## Sus scrofa Epsin 2 (EPN2)

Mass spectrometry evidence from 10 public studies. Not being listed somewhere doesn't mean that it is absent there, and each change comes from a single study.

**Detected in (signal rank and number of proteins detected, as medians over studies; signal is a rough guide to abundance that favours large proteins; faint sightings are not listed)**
• glomerulus [#780 of 1400 (1 study)]
• lung [#1700 of 4600 (1 study)]
• lung [#1900 of 4200 (2 studies, 1400 to 2400)]
• longissimus dorsi muscle [#2100 of 5100 (1 study)]
• cerebral cortex [#2000 of 4600 (1 study)]
• endometrium [#2300 of 5100 (1 study)]
• pancreatic ductal organoids [#2900 of 8300 (1 study)]
• caudate nucleus [#2300 of 5100 (1 study)]
• lung lower lobe [#1900 of 3200 (1 study)]
• pituitary gland [#2700 of 6400 (1 study)]
• lung upper lobe [#1800 of 2900 (1 study)]